## ATXN10, Ataxin-10, Sus scrofa [A0A480M0G4]

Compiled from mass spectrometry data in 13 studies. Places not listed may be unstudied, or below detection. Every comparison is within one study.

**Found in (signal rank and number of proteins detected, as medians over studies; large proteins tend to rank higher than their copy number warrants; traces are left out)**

granulosa cells — #820 of 3100 (1 study)
caudate nucleus — #1100 of 5100 (1 study)
pituitary gland — #1400 of 6400 (1 study)
cerebral cortex — #1400 of 4600 (1 study)
pancreatic ductal organoids — #2300 of 8300 (1 study)
longissimus dorsi muscle — #2000 of 5100 (1 study)
pancreas — #2500 of 6500 (2 studies, 2100 to 3000)
lung — #2300 of 4600 (1 study)
kidney — #2100 of 3300 (1 study)
liver — #3000 of 5600 (1 study)
lung — #3100 of 6100 (1 study)
endometrium — #3200 of 5100 (1 study)
anterior pituitary cells — #3700 of 6400 (1 study)

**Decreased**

longissimus dorsi muscle of large-body Lijiang pigs | 6 months vs 0 months old, large-body Lijiang pigs | 1.9x (n=3)